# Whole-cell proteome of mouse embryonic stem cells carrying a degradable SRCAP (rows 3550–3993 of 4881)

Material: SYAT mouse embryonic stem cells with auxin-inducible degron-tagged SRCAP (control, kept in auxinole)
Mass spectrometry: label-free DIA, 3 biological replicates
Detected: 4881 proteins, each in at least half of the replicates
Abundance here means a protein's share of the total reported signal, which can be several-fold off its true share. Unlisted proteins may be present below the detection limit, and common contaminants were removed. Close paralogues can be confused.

rank	gene	name	amount (ppm)	found in
3550	Akap13	A-kinase anchor protein 13	17	3/3
3551	Exoc7	Exocyst complex component 7	17	3/3
3552	Prph	Peripherin	17	3/3
3553	Prkcd	Protein kinase C delta type	17	3/3
3554	Mtss1	Protein MTSS 1	17	3/3
3555	Arap1	Arf-GAP with Rho-GAP domain, ANK repeat and PH domain-containing protein 1	17	3/3
3556	Lgalsl	Galectin-related protein	17	3/3
3557	Osbp	Oxysterol-binding protein 1	17	3/3
3558	Csk	Tyrosine-protein kinase CSK	17	3/3
3559	Orc5	Origin recognition complex subunit 5	17	3/3
3560	Kdm4a	Lysine-specific demethylase 4A	17	3/3
3561	Dapk3	Death-associated protein kinase 3	17	3/3
3562	Ubr2	E3 ubiquitin-protein ligase UBR2	17	3/3
3563	Pias4	E3 SUMO-protein ligase PIAS4	17	3/3
3564	Ftsj1	tRNA (cytidine(32)/guanosine(34)-2'-O)-methyltransferase	17	3/3
3565	Usp24	Ubiquitin carboxyl-terminal hydrolase 24	17	3/3
3566	Mcts1	Malignant T-cell-amplified sequence 1	17	3/3
3567	Nelfcd	Negative elongation factor D	17	3/3
3568	Alkbh5	RNA demethylase ALKBH5	17	3/3
3569	Recql5	ATP-dependent DNA helicase Q5	17	3/3
3570	Snx16	Sorting nexin-16	17	3/3
3571	Mrpl40	Large ribosomal subunit protein mL40	17	3/3
3572	Eci2	Enoyl-CoA delta isomerase 2	17	3/3
3573	Me1	NADP-dependent malic enzyme	17	3/3
3574	Wipi2	WD repeat domain phosphoinositide-interacting protein 2	17	3/3
3575	Smurf1	E3 ubiquitin-protein ligase SMURF1	17	3/3
3576	Ube2q1	Ubiquitin-conjugating enzyme E2 Q1	17	3/3
3577	Eef1akmt1	EEF1A lysine methyltransferase 1	17	3/3
3578	Ibtk	Inhibitor of Bruton tyrosine kinase	17	3/3
3579	Supt16	FACT complex subunit	17	3/3
3580	Mtor	Serine/threonine-protein kinase mTOR	17	3/3
3581	Rab3gap2	Rab3 GTPase-activating protein non-catalytic subunit	17	3/3
3582	Strn	Striatin	17	3/3
3583	Dnajc10	DnaJ homolog subfamily C member 10	17	3/3
3584	Scly	Selenocysteine lyase	17	3/3
3585	Mlf2	Myeloid leukemia factor 2	17	3/3
3586	Dyrk1a	Dual specificity tyrosine-phosphorylation-regulated kinase 1A	17	3/3
3587	Hectd1	E3 ubiquitin-protein ligase HECTD1	17	3/3
3588	Ell	RNA polymerase II elongation factor ELL	17	3/3
3589	Lrba	Lipopolysaccharide-responsive and beige-like anchor protein	17	3/3
3590	Pkn1	Serine/threonine-protein kinase N1	17	3/3
3591	Smarcal1	SWI/SNF-related matrix-associated actin-dependent regulator of chromatin subfamily A-like protein 1	17	3/3
3592	Vti1b	Vesicle transport through interaction with t-SNAREs homolog 1B	17	3/3
3593	Mllt11	Protein AF1q	17	3/3
3594	Ppt1	Palmitoyl-protein thioesterase 1	17	3/3
3595	Zmat2	Zinc finger matrin-type protein 2	17	3/3
3596	Cdk17	Cyclin-dependent kinase 17	17	3/3
3597	Sinhcaf	SIN3-HDAC complex-associated factor	17	3/3
3598	Cotl1	Coactosin-like protein	17	3/3
3599	Tsc2	Tuberin	17	3/3
3600	Gfpt1	Glutamine--fructose-6-phosphate aminotransferase [isomerizing] 1	17	3/3
3601	Dab2ip	Disabled homolog 2-interacting protein	17	3/3
3602	Adgrl2	Adhesion G protein-coupled receptor L2	17	3/3
3603	Rabgef1	Rab5 GDP/GTP exchange factor	17	3/3
3604	Pip5k1c	Phosphatidylinositol 4-phosphate 5-kinase type-1 gamma	17	3/3
3605	Prxl2a	Peroxiredoxin-like 2A	17	3/3
3606	Cox17	Cytochrome c oxidase copper chaperone	17	3/3
3607	Osbpl9	Oxysterol-binding protein-related protein 9	17	3/3
3608	Chmp5	Charged multivesicular body protein 5	17	3/3
3609	Tfap2c	Transcription factor AP-2 gamma	17	3/3
3610	Mob1b/Mob1a	MOB kinase activator 1B	17	3/3
3611	Dcaf1	DDB1- and CUL4-associated factor 1	17	3/3
3612	Ank2	Ankyrin-2	17	3/3
3613	Specc1l	Cytospin-A	17	3/3
3614	Arl14ep	ARL14 effector protein	17	3/3
3615	Gstt3	Glutathione S-transferase theta-3	17	3/3
3616	Gpatch8	G patch domain-containing protein 8	16	3/3
3617	Rbms2	RNA-binding motif, single-stranded-interacting protein 2	16	3/3
3618	Mrpl2	Large ribosomal subunit protein uL2m	16	3/3
3619	Ndufa12	NADH dehydrogenase [ubiquinone] 1 alpha subcomplex subunit 12	16	3/3
3620	Dera	Deoxyribose-phosphate aldolase	16	3/3
3621	Gtf3c2	General transcription factor 3C polypeptide 2	16	3/3
3622	Clk2	Dual specificity protein kinase CLK2	16	3/3
3623	Amd2/Amd1	S-adenosylmethionine decarboxylase proenzyme 2	16	3/3
3624	Thbs1	Thrombospondin-1	16	2/3
3625	Rps6ka6	Ribosomal protein S6 kinase alpha-6	16	3/3
3626	Eif4ebp2	Eukaryotic translation initiation factor 4E-binding protein 2	16	3/3
3627	Anapc7	Anaphase-promoting complex subunit 7	16	3/3
3628	Sec24a	Protein transport protein Sec24A	16	3/3
3629	Zmiz2	Zinc finger MIZ domain-containing protein 2	16	3/3
3630	Ppp6r1	Serine/threonine-protein phosphatase 6 regulatory subunit 1	16	3/3
3631	Nid2	Nidogen-2	16	3/3
3632	Pclaf	PCNA-associated factor	16	3/3
3633	Psmg3	Proteasome assembly chaperone 3	16	3/3
3634	Cetn2	Centrin-2	16	3/3
3635	Kmt2a	Histone-lysine N-methyltransferase 2A	16	3/3
3636	Cul4a	Cullin-4A	16	3/3
3637	Med26	Mediator of RNA polymerase II transcription subunit 26	16	3/3
3638	Glb1	Beta-galactosidase	16	3/3
3639	Sorl1	Sortilin-related receptor	16	3/3
3640	Prkaa1	5'-AMP-activated protein kinase catalytic subunit alpha-1	16	3/3
3641	Adnp2	Activity-dependent neuroprotector homeobox protein 2	16	3/3
3642	Cwc15	Spliceosome-associated protein CWC15 homolog	16	3/3
3643	Brms1l	Breast cancer metastasis-suppressor 1-like protein	16	3/3
3644	Brd7	Bromodomain-containing protein 7	16	3/3
3645	Nt5c3b	7-methylguanosine phosphate-specific 5'-nucleotidase	16	3/3
3646	Rabep1	Rab GTPase-binding effector protein 1	16	3/3
3647	Brd9	Bromodomain-containing protein 9	16	3/3
3648	Lias	Lipoyl synthase, mitochondrial	16	3/3
3649	Ppcs	Phosphopantothenate--cysteine ligase	16	3/3
3650	Gpalpp1	GPALPP motifs-containing protein 1	16	3/3
3651	Prkrip1	PRKR-interacting protein 1	16	3/3
3652	P4ha1	Prolyl 4-hydroxylase subunit alpha-1	16	3/3
3653	Ccdc59	Thyroid transcription factor 1-associated protein 26	16	3/3
3654	Itgav	Integrin alpha-V	16	3/3
3655	Mms19	MMS19 nucleotide excision repair protein homolog	16	3/3
3656	Pcgf2	Polycomb group RING finger protein 2	16	3/3
3657	Trmt10a	tRNA methyltransferase 10 homolog A	16	3/3
3658	Gadd45gip1	Large ribosomal subunit protein mL64	16	3/3
3659	Tulp3	Tubby-related protein 3	16	3/3
3660	Casz1	Zinc finger protein castor homolog 1	16	2/3
3661	Lrrfip2	Leucine-rich repeat flightless-interacting protein 2	16	3/3
3662	Mob4	MOB-like protein phocein	16	3/3
3663	Exog	Nuclease EXOG, mitochondrial	16	3/3
3664	Wnk3	Serine/threonine-protein kinase WNK3	16	3/3
3665	Tbcc	Tubulin-specific chaperone C	16	3/3
3666	Trmt61a	tRNA (adenine(58)-N(1))-methyltransferase catalytic subunit TRMT61A	16	3/3
3667	Ddx55	ATP-dependent RNA helicase DDX55	16	3/3
3668	Mex3a	Mex3 RNA-binding family member A	16	3/3
3669	Gnas	Guanine nucleotide-binding protein G(s) subunit alpha isoforms short	16	3/3
3670	Vrk2	Serine/threonine-protein kinase VRK2	16	3/3
3671	Itch	E3 ubiquitin-protein ligase Itchy	16	3/3
3672	Limd1	LIM domain-containing protein 1	16	3/3
3673	Phactr4	Phosphatase and actin regulator 4	16	3/3
3674	Cep170b	Centrosomal protein of 170 kDa protein B	16	3/3
3675	Ndrg2	Protein NDRG2	16	3/3
3676	Cog4	Conserved oligomeric Golgi complex subunit 4	16	3/3
3677	Ccnt2	Cyclin-T2	16	3/3
3678	Alg2	Alpha-1,3/1,6-mannosyltransferase ALG2	16	3/3
3679	Abhd4	(Lyso)-N-acylphosphatidylethanolamine lipase	16	3/3
3680	Dlg3	Disks large homolog 3	16	3/3
3681	Fhip2a	FHF complex subunit HOOK interacting protein 2A	16	3/3
3682	Mterf3	Transcription termination factor 3, mitochondrial	16	3/3
3683	Kdm5a	Lysine-specific demethylase 5A	16	3/3
3684	Asf1a	Histone chaperone ASF1A	16	3/3
3685	Kmt5c	Histone-lysine N-methyltransferase KMT5C	16	2/3
3686	Isoc2a	Isochorismatase domain-containing protein 2A	16	3/3
3687	Itsn2	Intersectin-2	16	3/3
3688	Prkdc	DNA-dependent protein kinase catalytic subunit	16	3/3
3689	Junb	Transcription factor JunB	16	3/3
3690	Odc1	Ornithine decarboxylase	16	3/3
3691	Mtmr2	Phosphatidylinositol-3,5-bisphosphate 3-phosphatase MTMR2	16	3/3
3692	Zyx	Zyxin	16	3/3
3693	Phlda2	Pleckstrin homology-like domain family A member 2	16	3/3
3694	Cep85	Centrosomal protein of 85 kDa	16	3/3
3695	Nr2c2ap	Nuclear receptor 2C2-associated protein	16	3/3
3696	Knl1	Outer kinetochore KNL1 complex subunit KNL1	16	3/3
3697	Q5EBG8	Uncharacterized protein C1orf50 homolog	15	3/3
3698	Pc	Pyruvate carboxylase, mitochondrial	15	3/3
3699	Zfp976	Zinc finger protein 976	15	3/3
3700	Mmgt1	ER membrane protein complex subunit 5	15	3/3
3701	Vps53	Vacuolar protein sorting-associated protein 53 homolog	15	3/3
3702	Birc5	Baculoviral IAP repeat-containing protein 5	15	3/3
3703	Slc2a1	Solute carrier family 2, facilitated glucose transporter member 1	15	3/3
3704	Nova2	RNA-binding protein Nova-2	15	3/3
3705	Ncor1	Nuclear receptor corepressor 1	15	3/3
3706	Spdl1	Protein Spindly	15	3/3
3707	Cnbp	CCHC-type zinc finger nucleic acid binding protein	15	3/3
3708	Ankrd10	Ankyrin repeat domain-containing protein 10	15	3/3
3709	Golga2	Golgin subfamily A member 2	15	3/3
3710	Mpp1	55 kDa erythrocyte membrane protein	15	3/3
3711	Stx3	Syntaxin-3	15	3/3
3712	Fam227a	Family with sequence similarity 227, member A	15	3/3
3713	Eps15	Epidermal growth factor receptor substrate 15	15	3/3
3714	Pwwp3a	PWWP domain-containing DNA repair factor 3A	15	3/3
3715	Prr14l	Proline-rich 14-like	15	3/3
3716	Kansl2	KAT8 regulatory NSL complex subunit 2	15	3/3
3717	Tpd52l1	Tumor protein D53	15	3/3
3718	Ldlr	Low-density lipoprotein receptor	15	3/3
3719	Bnc2	Zinc finger protein basonuclin-2	15	3/3
3720	Aak1	AP2-associated protein kinase 1	15	3/3
3721	Ints8	Integrator complex subunit 8	15	3/3
3722	Deptor	DEP domain-containing mTOR-interacting protein	15	3/3
3723	Add1	Alpha-adducin	15	3/3
3724	Hira	Protein HIRA	15	3/3
3725	Wdtc1	WD and tetratricopeptide repeats protein 1	15	3/3
3726	Kdm5c	Lysine-specific demethylase 5C	15	3/3
3727	Map3k5	Mitogen-activated protein kinase kinase kinase 5	15	3/3
3728	Znf830	Zinc finger protein 830	15	3/3
3729	Taf1	Transcription initiation factor TFIID subunit 1	15	3/3
3730	Eif2ak2	Interferon-induced, double-stranded RNA-activated protein kinase	15	3/3
3731	Tada2a	Transcriptional adapter 2-alpha	15	3/3
3732	Acyp1	Acylphosphatase-1	15	3/3
3733	Amacr	Alpha-methylacyl-CoA racemase	15	3/3
3734	Paxip1	PAX-interacting protein 1	15	3/3
3735	Cdc42ep4	Cdc42 effector protein 4	15	3/3
3736	Cog1	Conserved oligomeric Golgi complex subunit 1	15	3/3
3737	Castor1	Cytosolic arginine sensor for mTORC1 subunit 1	15	3/3
3738	Mkln1	Muskelin	15	3/3
3739	Arnt	Aryl hydrocarbon receptor nuclear translocator	15	3/3
3740	Med30	Mediator of RNA polymerase II transcription subunit 30	15	3/3
3741	Tut4	Terminal uridylyltransferase 4	15	3/3
3742	Sos1	Son of sevenless homolog 1	15	3/3
3743	Brca2	Breast cancer type 2 susceptibility protein homolog	15	3/3
3744	Urm1	Ubiquitin-related modifier 1	15	3/3
3745	Dennd4c	DENN domain-containing protein 4C	15	3/3
3746	Mad2l1	Mitotic spindle assembly checkpoint protein MAD2A	15	3/3
3747	Exoc1	Exocyst complex component 1	15	3/3
3748	Rere	Arginine-glutamic acid dipeptide repeats protein	15	3/3
3749	Cdk2ap1	Cyclin-dependent kinase 2-associated protein 1	15	3/3
3750	Q9D7E4	UPF0449 protein C19orf25 homolog	15	3/3
3751	Cdc37l1	Hsp90 co-chaperone Cdc37-like 1	15	3/3
3752	Atg16l1	Autophagy-related protein 16-1	15	3/3
3753	Fancd2	Fanconi anemia group D2 protein homolog	15	3/3
3754	Rbm12b2	RNA-binding protein 12B-B	15	3/3
3755	N4bp2l2	NEDD4-binding protein 2-like 2	15	2/3
3756	Lims1	LIM and senescent cell antigen-like-containing domain protein 1	15	3/3
3757	Coasy	Bifunctional coenzyme A synthase	15	3/3
3758	Tkfc	Triokinase/FMN cyclase	15	3/3
3759	Cmas	N-acylneuraminate cytidylyltransferase	15	3/3
3760	Appl1	DCC-interacting protein 13-alpha	15	3/3
3761	Eps8l2	Epidermal growth factor receptor kinase substrate 8-like protein 2	15	3/3
3762	Gemin8	Gem-associated protein 8	15	3/3
3763	Kansl1	KAT8 regulatory NSL complex subunit 1	15	3/3
3764	Tp53bp2	Apoptosis-stimulating of p53 protein 2	15	3/3
3765	Ncln	BOS complex subunit NCLN	15	3/3
3766	Zfp217	Zinc finger protein 217	15	3/3
3767	Spice1	Spindle and centriole-associated protein 1	14	3/3
3768	Vezf1	Vascular endothelial zinc finger 1	14	3/3
3769	Tinf2	TERF1-interacting nuclear factor 2	14	3/3
3770	Cdca7	Cell division cycle-associated protein 7	14	3/3
3771	Ubxn6	UBX domain-containing protein 6	14	3/3
3772	Uck1	Uridine-cytidine kinase 1	14	3/3
3773	Fndc3a	Fibronectin type-III domain-containing protein 3A	14	3/3
3774	Utp25	U3 small nucleolar RNA-associated protein 25 homolog	14	3/3
3775	Mrpl24	Large ribosomal subunit protein uL24m	14	3/3
3776	Ccnt1	Cyclin-T1	14	3/3
3777	Mlec	Malectin	14	3/3
3778	Grb7	Growth factor receptor-bound protein 7	14	3/3
3779	Taf4b	Transcription initiation factor TFIID subunit 4B	14	3/3
3780	Ccdc93	Coiled-coil domain-containing protein 93	14	3/3
3781	Smap	Small acidic protein	14	3/3
3782	Ticrr	Treslin	14	3/3
3783	Pcyt1b	Choline-phosphate cytidylyltransferase B	14	3/3
3784	Nek9	Serine/threonine-protein kinase Nek9	14	3/3
3785	Dr1	Protein Dr1	14	3/3
3786	Ints12	Integrator complex subunit 12	14	3/3
3787	Sptlc1	Serine palmitoyltransferase 1	14	3/3
3788	Lmo7	LIM domain only 7	14	3/3
3789	Znf609	Zinc finger protein 609	14	3/3
3790	Scyl1	N-terminal kinase-like protein	14	3/3
3791	Anapc2	Anaphase-promoting complex subunit 2	14	3/3
3792	Papss1	Bifunctional 3'-phosphoadenosine 5'-phosphosulfate synthase 1	14	3/3
3793	Lpin1	Phosphatidate phosphatase LPIN1	14	3/3
3794	Fam25a	Protein FAM25A	14	3/3
3795	Bcl2l13	Bcl-2-like protein 13	14	3/3
3796	Eci1	Enoyl-CoA delta isomerase 1, mitochondrial	14	3/3
3797	Tdg	G/T mismatch-specific thymine DNA glycosylase	14	3/3
3798	Commd2	COMM domain-containing protein 2	14	3/3
3799	Mecp2	Methyl-CpG-binding protein 2	14	3/3
3800	Mrps34	Small ribosomal subunit protein mS34	14	3/3
3801	Pla2g4a	Cytosolic phospholipase A2	14	3/3
3802	Sf3b5	Splicing factor 3B subunit 5	14	3/3
3803	Otud7b	OTU domain-containing protein 7B	14	3/3
3804	Rock2	Rho-associated protein kinase 2	14	3/3
3805	Tcf3	Transcription factor E2-alpha	14	3/3
3806	Brap	BRCA1-associated protein	14	3/3
3807	Nefh	Neurofilament heavy polypeptide	14	3/3
3808	Ptcd1	Pentatricopeptide repeat-containing protein 1, mitochondrial	14	3/3
3809	Tonsl	Tonsoku-like protein	14	3/3
3810	Pip4k2c	Phosphatidylinositol 5-phosphate 4-kinase type-2 gamma	14	3/3
3811	Klc2	Kinesin light chain 2	14	3/3
3812	Pcyox1	Prenylcysteine oxidase 1	14	3/3
3813	Ccdc88c	Protein Daple	14	3/3
3814	Wasf2	Actin-binding protein WASF2	14	3/3
3815	Foxk2	Forkhead box protein K2	14	2/3
3816	Acad8	Isobutyryl-CoA dehydrogenase, mitochondrial	14	3/3
3817	Gale	UDP-glucose 4-epimerase	14	3/3
3818	Bcl7b	B-cell CLL/lymphoma 7 protein family member B	14	3/3
3819	Rac3	Ras-related C3 botulinum toxin substrate 3	14	3/3
3820	Vps37b	Vacuolar protein sorting-associated protein 37B	14	3/3
3821	Zcchc3	Zinc finger CCHC domain-containing protein 3	14	3/3
3822	Spc24	Kinetochore protein Spc24	14	3/3
3823	Tnfrsf10b	Tumor necrosis factor receptor superfamily member 10B	14	3/3
3824	Actr10	Actin-related protein 10	14	3/3
3825	Prkar2a	cAMP-dependent protein kinase type II-alpha regulatory subunit	14	3/3
3826	Slc1a5	Neutral amino acid transporter B(0)	14	3/3
3827	Flcn	Folliculin	14	3/3
3828	Mtmr7	Phosphatidylinositol-3-phosphate phosphatase MTMR7	14	3/3
3829	Cdk5	Cyclin-dependent kinase 5	14	3/3
3830	Ovca2	Esterase OVCA2	14	3/3
3831	Slc35a4	Probable UDP-sugar transporter protein SLC35A4	14	3/3
3832	Brk1	Protein BRICK1	14	3/3
3833	Tbcd	Tubulin-specific chaperone D	14	3/3
3834	Bin1	Myc box-dependent-interacting protein 1	14	3/3
3835	Prkd3	Serine/threonine-protein kinase D3	14	3/3
3836	Arhgef18	Rho guanine nucleotide exchange factor 18	14	3/3
3837	Kdsr	3-ketodihydrosphingosine reductase	14	3/3
3838	Gm14391	Predicted gene 14391	14	3/3
3839	Rpia	Ribose-5-phosphate isomerase	14	3/3
3840	Kat8	Histone acetyltransferase KAT8	14	3/3
3841	Ube2f	NEDD8-conjugating enzyme UBE2F	14	3/3
3842	Mrpl32	Large ribosomal subunit protein bL32m	14	3/3
3843	Ddx59	Probable ATP-dependent RNA helicase DDX59	14	3/3
3844	Tent4b	Terminal nucleotidyltransferase 4B	14	3/3
3845	Polr3k	DNA-directed RNA polymerase III subunit RPC10	14	3/3
3846	Gmfg	Glia maturation factor gamma	14	3/3
3847	Msh3	DNA mismatch repair protein Msh3	14	3/3
3848	Ppic	Peptidyl-prolyl cis-trans isomerase C	14	3/3
3849	Taf5l	TAF5-like RNA polymerase II p300/CBP-associated factor-associated factor 65 kDa subunit 5L	14	3/3
3850	Frmd8	FERM domain-containing protein 8	14	3/3
3851	Csnk1e	Casein kinase I isoform epsilon	13	3/3
3852	Gcfc2	Intron Large complex component GCFC2	13	3/3
3853	Rpp25l	Ribonuclease P protein subunit p25-like protein	13	3/3
3854	Ccdc12	Coiled-coil domain-containing protein 12	13	3/3
3855	Samm50	Sorting and assembly machinery component 50 homolog	13	3/3
3856	Cgnl1	Cingulin-like protein 1	13	3/3
3857	Toe1	Target of EGR1 protein 1	13	3/3
3858	Pacs1	Phosphofurin acidic cluster sorting protein 1	13	3/3
3859	Rlim	E3 ubiquitin-protein ligase RLIM	13	3/3
3860	Sparc	SPARC	13	3/3
3861	Tubgcp2	Gamma-tubulin complex component 2	13	3/3
3862	Nbas	Neuroblastoma-amplified sequence	13	3/3
3863	Mia2	Melanoma inhibitory activity protein 2	13	3/3
3864	Prkab1	5'-AMP-activated protein kinase subunit beta-1	13	3/3
3865	Six4	Homeobox protein SIX4	13	3/3
3866	Rtn3	Reticulon-3	13	3/3
3867	Shcbp1	SHC SH2 domain-binding protein 1	13	3/3
3868	Fbxl19	F-box/LRR-repeat protein 19	13	3/3
3869	Nudt2	Bis(5'-nucleosyl)-tetraphosphatase [asymmetrical]	13	3/3
3870	Smarcd2	SWI/SNF-related matrix-associated actin-dependent regulator of chromatin subfamily D member 2	13	3/3
3871	Mfn1	Mitofusin-1	13	3/3
3872	Gstt2	Glutathione S-transferase theta-2	13	3/3
3873	Rxrb	Retinoic acid receptor RXR-beta	13	3/3
3874	Fundc2	FUN14 domain-containing protein 2	13	3/3
3875	Washc2	WASH complex subunit 2	13	3/3
3876	Ranbp9	Ran-binding protein 9	13	3/3
3877	Mtr	Methionine synthase	13	3/3
3878	Lhpp	Phospholysine phosphohistidine inorganic pyrophosphate phosphatase	13	3/3
3879	Cdk5rap3	CDK5 regulatory subunit-associated protein 3	13	3/3
3880	Surf1	Surfeit locus protein 1	13	3/3
3881	Spats2	Spermatogenesis-associated serine-rich protein 2	13	3/3
3882	Znf143/Znf76	Zinc finger protein 143	13	3/3
3883	Mettl3	N(6)-adenosine-methyltransferase catalytic subunit METTL3	13	3/3
3884	Wdr62	WD repeat-containing protein 62	13	3/3
3885	Wdr11	WD repeat-containing protein 11	13	3/3
3886	Mical1	[F-actin]-monooxygenase MICAL1	13	3/3
3887	Fam91a1	Protein FAM91A1	13	3/3
3888	Fcsk	L-fucose kinase	13	3/3
3889	Hdhd2	Haloacid dehalogenase-like hydrolase domain-containing protein 2	13	3/3
3890	Hexa	Beta-hexosaminidase subunit alpha	13	3/3
3891	Tcf25	Ribosome quality control complex subunit TCF25	13	3/3
3892	Stt3b	Dolichyl-diphosphooligosaccharide--protein glycosyltransferase subunit STT3B	13	3/3
3893	Pmf1	Polyamine-modulated factor 1	13	3/3
3894	Mybl2	Myb-related protein B	13	3/3
3895	Wdfy1	WD repeat and FYVE domain-containing protein 1	13	3/3
3896	Armcx2	Armadillo repeat-containing X-linked protein 2	13	3/3
3897	Fcho2	F-BAR domain only protein 2	13	3/3
3898	Acot8	Acyl-coenzyme A thioesterase 8	13	3/3
3899	Cdca7l	Cell division cycle-associated 7-like protein	13	3/3
3900	Zscan26	Zinc finger and SCAN domain-containing protein 26	13	3/3
3901	Zic2	Zinc finger protein ZIC 2	13	2/3
3902	Pex19	Peroxisomal biogenesis factor 19	13	3/3
3903	Hpdl	4-hydroxyphenylpyruvate dioxygenase-like protein	13	3/3
3904	Gsn	Gelsolin	13	3/3
3905	Gemin2	Gem-associated protein 2	13	3/3
3906	Ice2	Little elongation complex subunit 2	13	3/3
3907	Ncapg2	Condensin-2 complex subunit G2	13	3/3
3908	Tacc1	Transforming acidic coiled-coil-containing protein 1	13	3/3
3909	Mrpl51	Large ribosomal subunit protein mL51	13	3/3
3910	Sh3glb2	Endophilin-B2	13	3/3
3911	Mtbp	Mdm2-binding protein	13	3/3
3912	Taok1	Serine/threonine-protein kinase TAO1	13	3/3
3913	Rabl6	Rab-like protein 6	13	3/3
3914	Mrpl23	Large ribosomal subunit protein uL23m	13	3/3
3915	Cox6a1	Cytochrome c oxidase subunit 6A1, mitochondrial	13	3/3
3916	Ppp3r1	Calcineurin subunit B type 1	13	3/3
3917	Med12	Mediator of RNA polymerase II transcription subunit 12	13	3/3
3918	Ascc2	Activating signal cointegrator 1 complex subunit 2	13	3/3
3919	Cnbd2	Cyclic nucleotide-binding domain-containing protein 2	13	3/3
3920	Znf346	Zinc finger protein 346	13	3/3
3921	Gbf1	Golgi-specific brefeldin A-resistance guanine nucleotide exchange factor 1	13	3/3
3922	Cep57	Centrosomal protein of 57 kDa	13	3/3
3923	Spout1	28S rRNA (uridine-N(3))-methyltransferase	13	3/3
3924	Mbnl2	Muscleblind-like protein 2	13	3/3
3925	Maged2	MAGE family member D2	13	3/3
3926	Zdhhc5	Palmitoyltransferase ZDHHC5	13	3/3
3927	Cep63	Centrosomal protein of 63 kDa	13	3/3
3928	Rad51	DNA repair protein RAD51 homolog 1	13	3/3
3929	Mettl2	tRNA N(3)-cytidine methyltransferase METTL2	13	3/3
3930	Utp14b	U3 small nucleolar RNA-associated protein 14 homolog B	12	3/3
3931	Flot2	Flotillin-2	12	3/3
3932	Dppa3	Developmental pluripotency-associated protein 3	12	3/3
3933	Timm10b	Mitochondrial import inner membrane translocase subunit Tim10 B	12	3/3
3934	Cenpu	Centromere protein U	12	3/3
3935	Mdp1	Magnesium-dependent phosphatase 1	12	3/3
3936	Ssr3	Translocon-associated protein subunit gamma	12	3/3
3937	Tm9sf2	Transmembrane 9 superfamily member 2	12	3/3
3938	Blvra	Biliverdin reductase A	12	3/3
3939	Tsr2	Pre-rRNA-processing protein TSR2 homolog	12	3/3
3940	Dcp2	m7GpppN-mRNA hydrolase	12	3/3
3941	Anapc5	Anaphase-promoting complex subunit 5	12	3/3
3942	Cradd	Death domain-containing protein CRADD	12	3/3
3943	Gtf2h1	General transcription factor IIH subunit 1	12	3/3
3944	Skic2	Superkiller complex protein 2	12	3/3
3945	Gbp1	Guanylate-binding protein 1	12	3/3
3946	Msi1	RNA-binding protein Musashi homolog 1	12	3/3
3947	Aldh16a1	Aldehyde dehydrogenase family 16 member A1	12	3/3
3948	Eapp	E2F-associated phosphoprotein	12	3/3
3949	Orc6	Origin recognition complex subunit 6	12	3/3
3950	Trub2	Pseudouridylate synthase TRUB2, mitochondrial	12	3/3
3951	Trim23	E3 ubiquitin-protein ligase TRIM23	12	3/3
3952	Qtrt2	Queuine tRNA-ribosyltransferase accessory subunit 2	12	3/3
3953	Tp53rkb	EKC/KEOPS complex subunit Tp53rkb	12	3/3
3954	Acbd6	Acyl-CoA-binding domain-containing protein 6	12	3/3
3955	Flii	Protein flightless-1 homolog	12	3/3
3956	Q8C5K5	Uncharacterized protein CXorf38 homolog	12	3/3
3957	Haspin	Serine/threonine-protein kinase haspin	12	2/3
3958	Taf1d	TATA box-binding protein-associated factor RNA polymerase I subunit D	12	3/3
3959	Commd4	COMM domain-containing protein 4	12	3/3
3960	Golga4	Golgin subfamily A member 4	12	3/3
3961	Ppp2r2d	Serine/threonine-protein phosphatase 2A 55 kDa regulatory subunit B delta isoform	12	3/3
3962	Hexim1	Protein HEXIM1	12	3/3
3963	Tatdn1	Deoxyribonuclease TATDN1	12	3/3
3964	Nt5c3a	Cytosolic 5'-nucleotidase 3A	12	3/3
3965	Sord	Sorbitol dehydrogenase	12	3/3
3966	Cbll1	E3 ubiquitin-protein ligase Hakai	12	3/3
3967	Mecr	Enoyl-[acyl-carrier-protein] reductase, mitochondrial	12	3/3
3968	Mme	Neprilysin	12	3/3
3969	Echdc2	Enoyl-CoA hydratase domain-containing protein 2, mitochondrial	12	3/3
3970	Aldh6a1	Methylmalonate-semialdehyde/malonate-semialdehyde dehydrogenase [acylating], mitochondrial	12	3/3
3971	Fstl1	Follistatin-related protein 1	12	3/3
3972	Cdk13	Cyclin-dependent kinase 13	12	3/3
3973	Epdr1	Mammalian ependymin-related protein 1	12	3/3
3974	Tbc1d10a	TBC1 domain family member 10A	12	3/3
3975	Mrgbp	MRG/MORF4L-binding protein	12	3/3
3976	Dhrs1	Dehydrogenase/reductase SDR family member 1	12	3/3
3977	Plxna1	Plexin-A1	12	3/3
3978	Cep152	Centrosomal protein of 152 kDa	12	3/3
3979	Zfp384	Zinc finger protein 384	12	3/3
3980	Trim32	E3 ubiquitin-protein ligase TRIM32	12	3/3
3981	Ptar1	Protein prenyltransferase alpha subunit repeat-containing 1	12	3/3
3982	Slc38a2	Sodium-coupled neutral amino acid symporter 2	12	3/3
3983	Tcl1a	T-cell leukemia/lymphoma protein 1A	12	3/3
3984	Scamp1	Secretory carrier-associated membrane protein 1	12	3/3
3985	Zfp980	Zinc finger protein 980	12	3/3
3986	Nhsl3	NHS-like protein 3	12	3/3
3987	Ezh1	Histone-lysine N-methyltransferase EZH1	12	3/3
3988	Pgm2l1	Glucose 1,6-bisphosphate synthase	12	3/3
3989	Ap1s1	AP-1 complex subunit sigma-1A	12	3/3
3990	Ttc3	E3 ubiquitin-protein ligase TTC3	12	3/3
3991	Zzz3	ZZ-type zinc finger-containing protein 3	12	2/3
3992	Dcun1d5	DCN1-like protein 5	12	3/3
3993	Washc5	WASH complex subunit 5	12	3/3